**UBP15 (Ubiquitin carboxyl-terminal hydrolase 15), Saccharomyces cerevisiae**

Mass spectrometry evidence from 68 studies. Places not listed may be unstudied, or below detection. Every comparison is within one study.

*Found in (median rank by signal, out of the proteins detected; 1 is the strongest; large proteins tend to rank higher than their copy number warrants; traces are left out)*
* meiotic cells: no. 660 of 2600 (1 study)
* cultured cells: no. 1300 of 3400 (58 studies, middle half 1000 to 1700)
* colonies: no. 1300 of 2500 (1 study)

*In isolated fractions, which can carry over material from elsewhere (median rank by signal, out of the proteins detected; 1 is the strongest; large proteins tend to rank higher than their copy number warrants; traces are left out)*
* cultured cells, 24,000 g pellet: no. 730 of 3400 (1 study)
* cultured cells, chromatin: no. 1000 of 4600 (1 study)
* cultured cells, 12,000 g pellet: no. 1000 of 3600 (1 study)

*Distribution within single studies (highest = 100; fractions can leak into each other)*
* fractions of cultured cells: whole 100, crude membranes 74, carbonate-washed membranes 38, ER membranes, Rtn1 immunoisolation 29
* fractions of cultured cells: 24,000 g pellet 100, 12,000 g pellet 71, 78,000 g pellet 50, cytosol 25, down to 1,000 g pellet 4

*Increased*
* tunicamycin (4 h) vs untreated [wild-type Saccharomyces cerevisiae cells grown in SCD medium]: 2.2× (n=4)
* tunicamycin (4 h) vs untreated, in rpn4 deletion cells [wild-type Saccharomyces cerevisiae cells grown in SCD medium]: 1.6× (n=4)
* 37 °C for 60 min vs 25 °C, Hsf1-depleted Msn2/4-deleted cells [Saccharomyces cerevisiae cells]: 3× (n=3)
* Hsf1 depletion with Msn2/Msn4 deletion vs wild type, at 37 °C for 60 min [Saccharomyces cerevisiae cells]: 2.1× (n=3)
* 42 °C for 30 min vs 25 °C, control strain [Saccharomyces cerevisiae anchor-away strain cells]: 2.2× (n=3)
* 42 °C for 30 min vs 25 °C, Hsf1-depleted Msn2/4-deleted cells [Saccharomyces cerevisiae anchor-away strain cells]: 3.8× (n=3)
* 41°C for 4 h vs 25°C, in wild-type [Saccharomyces cerevisiae BY4741 cells grown in YPD]: 1.9× (n=3)
* 2 h glycerol at 37°C vs glucose, wild type [Saccharomyces cerevisiae BY4741 cells]: 1.6× (n=4)
* 8 mM DTT (2 h) vs untreated [whole-cell homogenate of Saccharomyces cerevisiae (strain SSY122) cells grown in SCD medium]: 2.4× (n=3)
* 2 ug/ml tunicamycin (3 h) vs untreated [whole-cell homogenate of Saccharomyces cerevisiae (strain SSY122) cells grown in SCD medium]: 2.5× (n=3)
* ethanol vs glucose as carbon source, wild type [Saccharomyces cerevisiae cells]: 2.1× (n=4)

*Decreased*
* 46 °C for 10 min vs 25 °C [soluble fraction of Saccharomyces cerevisiae cultures]: quantified only in 25 °C (n=3)
* 46 °C for 30 min vs 25 °C [soluble fraction of Saccharomyces cerevisiae cultures]: quantified only in 25 °C (n=3)
* nitrogen limitation (C/N 30) vs carbon limitation [Saccharomyces cerevisiae chemostat cultures at dilution rate 0.2 per hour]: 1.3× (n=2)
* NatB catalytic subunit (naa20) knockout vs wild type, both in synthetic complete medium at 30 °C [BY4741 yeast cells]: 2× (n=4)
* 2 h recovery vs YPE growth, wild type [Saccharomyces cerevisiae cells]: 1.6× (n=3)

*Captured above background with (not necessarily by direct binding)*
* Mcm4-GFP pull-down vs untagged control, both untreated [GFP-trap pull-downs from Saccharomyces cerevisiae W303 cells]: 14× (n=4)
* ALFA-tagged Lcb1 lacking transmembrane helix 1 pull-down vs untagged control pull-down [anti-ALFA pull-downs from Saccharomyces cerevisiae cells]: 2.3× (n=3)
* Tom6 wild-type trap-peptide pull-down vs cysteine-blocked control beads [pull-downs with peptide-coupled SulfoLink beads from cytosolic fractions of Saccharomyces cerevisiae grown on glycerol medium]: 9.8× (n=3)
* Tom6 Pfa trap-peptide pull-down vs cysteine-blocked control beads [pull-downs with peptide-coupled SulfoLink beads from cytosolic fractions of Saccharomyces cerevisiae grown on glycerol medium]: 7.1× (n=3)